LOC123149342, Glutaredoxin domain-containing protein in Triticum aestivum [A0A1D6BLB8]

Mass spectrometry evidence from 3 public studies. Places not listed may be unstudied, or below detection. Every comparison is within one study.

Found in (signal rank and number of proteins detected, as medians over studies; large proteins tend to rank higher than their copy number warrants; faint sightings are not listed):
* sub-aleurone	no. 210 of 710 (1 study)
* endosperm transfer cells	no. 260 of 900 (1 study)
* leaf	no. 590 of 4100 (1 study)
* aleurone	no. 300 of 810 (1 study)
* starchy endosperm	no. 510 of 830 (1 study)
* root	no. 2600 of 6100 (1 study)